## yqjE – Inner membrane protein YqjE, Escherichia coli

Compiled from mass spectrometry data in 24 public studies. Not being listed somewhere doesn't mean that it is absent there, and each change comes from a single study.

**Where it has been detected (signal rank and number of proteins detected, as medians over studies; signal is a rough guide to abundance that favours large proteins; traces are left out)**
• cultured cells (Escherichia coli with Escherichia phage hildybeyeler); rank 840 of 2400 (1 study)
• cultured cells; rank 1100 of 2200 (16 studies, middle half 880 to 1500)
• biofilm; rank 1700 of 2600 (1 study)

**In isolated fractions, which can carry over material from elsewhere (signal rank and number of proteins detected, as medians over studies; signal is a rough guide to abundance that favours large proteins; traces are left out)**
• cultured cells, Tris/SDS-soluble fraction; rank 140 of 650 (1 study)
• cultured cells, membranes; rank 260 of 1300 (1 study)
• cultured cells, membrane vesicles, gradient fraction 4; rank 380 of 2000 (1 study)
• cultured cells, membrane vesicles, gradient fraction 5; rank 480 of 2000 (1 study)
• cultured cells, membrane vesicles, gradient fraction 3; rank 470 of 1600 (1 study)

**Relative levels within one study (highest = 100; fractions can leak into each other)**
• fractions of cultured cells: membrane vesicles, gradient fraction 4 100, membrane vesicles, gradient fraction 5 70, membrane vesicles, gradient fraction 3 61, membrane vesicles, gradient fraction 6 43, down to membrane vesicles 18
• fractions of cultured cells: Tris/SDS-soluble fraction 100, Tris/Triton X-100-soluble fraction 46

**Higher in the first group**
• uropathogenic Escherichia coli CFT073 cells grown in MOPS glucose minimal medium | fur deletion vs wild type, anaerobic growth | 1.7× (n=3)
• Escherichia coli K-12 MG1655 cultures | lon E240K suppressor vs rnpA49 parent, both at 30 C | 1.5× (n=2)
• Escherichia coli K-12 MG1655 cultures | 5x rnpA49 amplification vs rnpA49 parent, both at 30 C | 1.6× (n=2)

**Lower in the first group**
• Escherichia coli K-12 MG1655 cells grown in Gutnick minimal medium and nitrogen-starved for 24 h | hfq deletion vs wild type | 6.8× (n=3)
• Escherichia coli ATCC 25922 grown to early stationary phase in Mueller-Hinton broth | nitroxoline-resistant mutant M1 vs wild type | 1.8× (n=4)
• engineered formatotrophic Escherichia coli K4 strains | evolved K4Me2 vs K4e parental strain | quantified only in K4e parent (n=3)

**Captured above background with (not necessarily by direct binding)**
• anti-FLAG pull-downs of peptidisc-reconstituted membrane proteome from Escherichia coli K-12 cells | PpiD-SPA pull-down vs control pull-down | 2.1× (n=6)

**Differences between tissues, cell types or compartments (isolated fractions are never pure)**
• Escherichia coli K-12 MG1655 cells grown in LB to early stationary phase | Tris/Triton X-100-soluble fraction vs Tris-soluble fraction | quantified only in Triton-soluble (n=3)
• Escherichia coli K-12 MG1655 cells grown in LB to early stationary phase | Tris/SDS-soluble fraction vs Tris-soluble fraction | quantified only in SDS-soluble (n=3)